PC O-34:4

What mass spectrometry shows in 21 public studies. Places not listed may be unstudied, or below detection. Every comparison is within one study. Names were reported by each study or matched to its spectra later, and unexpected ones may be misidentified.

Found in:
blood plasma (Homo sapiens) | 3 studies
blood plasma (Mus musculus) | 3 studies
heart (Mus musculus) | 2 studies
liver (Mus musculus) | 2 studies
skeletal muscle (Danio rerio) | 1 study
HEK293 cells (Homo sapiens) | 1 study
22Rv1 cells (Homo sapiens) | 1 study
MIA PaCa-2 cells (Homo sapiens) | 1 study
HT-1080 cells (Homo sapiens) | 1 study
C2C12 cells (Mus musculus) | 1 study
small intestine (Mus musculus) | 1 study
epididymal adipose tissue (Mus musculus) | 1 study
brain (Mus musculus) | 1 study
blood serum (Mus musculus) | 1 study
lung (Mus musculus) | 1 study
heart ventricle (Mus musculus) | 1 study
mPDAC1 cells (Mus musculus) | 1 study
pancreatic cancer cells (Mus musculus) | 1 study

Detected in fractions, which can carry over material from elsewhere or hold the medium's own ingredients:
skeletal muscle, mitochondria (Homo sapiens) | 1 study
kidney cortex, mitochondria (Rattus norvegicus) | 1 study

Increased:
dnPI3K transgene (homozygous) vs non-transgenic, males, in atria of approximately 20-week-old male FVB/N mice: 1.5x (n=7)
lauric acid-rich diet vs normal chow, both with vehicle, in plasma of female mice with experimental autoimmune encephalomyelitis: 3.8x (n=9)
alkylglycerol diet vs standard chow, in dilated cardiomyopathy, in blood plasma of 26-week-old female mice: 1.7x (n=7)
alkylglycerol diet vs standard chow, in non-transgenic mice, in blood plasma of 26-week-old female mice: 1.7x (n=11)
alkylglycerol diet vs standard chow, in dilated cardiomyopathy, in ventricles of 26-week-old female mice: 2.6x (n=7)
alkylglycerol diet vs standard chow, in non-transgenic mice, in ventricles of 26-week-old female mice: 3.8x (n=11)
alkylglycerol diet vs standard chow, in dilated cardiomyopathy, in ventricles of 26-week-old male mice: 2.3x (n=8)
alkylglycerol diet vs standard chow, in non-transgenic mice, in ventricles of 26-week-old male mice: 4.7x (n=7)
alpha-eleostearic acid (50 uM, 24 h) vs vehicle, in RPMI, in mouse pancreatic ductal adenocarcinoma mPDAC1 cells cultured in RPMI: 5.3x (n=3)
alpha-eleostearic acid (50 uM, 24 h) vs vehicle, in TIFM plus arginine, in mouse pancreatic ductal adenocarcinoma mPDAC1 cells cultured in TIFM supplemented with arginine (1.149 mM): 2.6x (n=3)
tung oil-BSA vs fatty acid-free BSA, cells in RPMI, in mouse mPDAC1 pancreatic cancer cells cultured in RPMI: 2x (n=3)